# PE P-42:6

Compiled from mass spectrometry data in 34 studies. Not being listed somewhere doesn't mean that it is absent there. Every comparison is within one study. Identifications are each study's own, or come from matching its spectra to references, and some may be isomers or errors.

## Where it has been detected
  blood plasma (Homo sapiens)	8 studies
  blood serum (Homo sapiens)	3 studies
  retina (Mus musculus)	3 studies
  sciatic nerve (Mus musculus)	3 studies
  Huh-7 Lok cells (Homo sapiens)	2 studies
  kidney (Mus musculus)	2 studies
  blood plasma (Mus musculus)	2 studies
  liver (Mus musculus)	2 studies
  eggs (Aedes albopictus)	1 study
  Huh7 cells (Homo sapiens)	1 study
  GSC 8-11 cells (Homo sapiens)	1 study
  pancreatic cyst fluid (Homo sapiens)	1 study
  skeletal muscle (Homo sapiens)	1 study
  muscle (Homo sapiens)	1 study
  BT-549 cells (Homo sapiens)	1 study
  prostate (Homo sapiens)	1 study
  umbilical cord blood plasma (Homo sapiens)	1 study
  cord blood plasma (Homo sapiens)	1 study
  frontal cortex (Homo sapiens)	1 study
  dorsal root ganglion (Mus musculus)	1 study
  skeletal muscle (Mus musculus)	1 study
  entorhinal cortex (Mus musculus)	1 study
  primary visual cortex (Mus musculus)	1 study
  heart (Mus musculus)	1 study
  blood plasma (Rattus norvegicus)	1 study
  supraspinatus muscle (Rattus norvegicus)	1 study
  distal colon (Rattus norvegicus)	1 study
  colon (Rattus norvegicus)	1 study
  intestinal neoplasm (Rattus norvegicus)	1 study

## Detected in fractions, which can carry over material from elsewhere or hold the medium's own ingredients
  frontal cortex, extracellular vesicles (Homo sapiens)	1 study
  gastrocnemius muscle, mitochondria (Rattus norvegicus)	1 study

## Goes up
  high-fat diet vs control diet, at 16 weeks — blood plasma of male C57BL/6 mice — 1.6× (n=10)
  fish oil vs control — colon of rats — 5.3× (n=3)
  fish oil vs no fish oil, both with AOM — colon of rats — 5.1× (n=3)
  fish oil vs no fish oil, without tumor — distal colon of rats — 2.9× (n=3)
  fish oil vs no fish oil, with tumor — distal colon of rats — 2.5× (n=3)

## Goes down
  mdx/mTR vs wild type — tibialis anterior muscle of mice — 1.8× (n=6)